**DCW1 Mannan endo-1,6-alpha-mannosidase DCW1, Saccharomyces cerevisiae**

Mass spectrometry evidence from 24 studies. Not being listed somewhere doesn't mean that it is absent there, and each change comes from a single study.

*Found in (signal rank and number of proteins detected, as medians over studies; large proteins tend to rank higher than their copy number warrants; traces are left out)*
cultured cells | #2000 of 3700 (21 studies, middle half 1600 to 2300)

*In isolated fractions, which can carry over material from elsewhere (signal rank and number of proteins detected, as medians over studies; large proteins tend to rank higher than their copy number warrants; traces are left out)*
cultured cells, vacuolar membrane | #420 of 2600 (1 study)
cultured cells, mitochondria | #670 of 2800 (1 study)
cultured cells, 12,000 g pellet | #780 of 3600 (1 study)
cultured cells, 6,000 g pellet | #890 of 4000 (1 study)
cultured cells, 3,000 g pellet | #1200 of 3900 (1 study)

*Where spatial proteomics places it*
plasma membrane | yeast cells

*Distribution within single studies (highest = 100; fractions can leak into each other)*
fractions of cultured cells: 6,000 g pellet 100, 12,000 g pellet 92, 1,000 g pellet 86, 3,000 g pellet 84, down to 78,000 g pellet 5

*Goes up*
tunicamycin (4 h) vs untreated [wild-type Saccharomyces cerevisiae cells grown in SCD medium]: 1.8-fold (n=4)
30 min recovery vs YPE growth, wild type [Saccharomyces cerevisiae cells]: 1.7-fold (n=3)
2 h recovery vs YPE growth, wild type [Saccharomyces cerevisiae cells]: 1.8-fold (n=3)

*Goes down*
46 °C for 10 min vs 25 °C [soluble fraction of Saccharomyces cerevisiae cultures]: quantified only in 25 °C (n=3)
46 °C for 30 min vs 25 °C [soluble fraction of Saccharomyces cerevisiae cultures]: quantified only in 25 °C (n=3)
desiccated and rehydrated soluble fraction vs total lysate [clarified lysate of Saccharomyces cerevisiae BY4742 cells from log-phase culture]: 1.9-fold (n=3)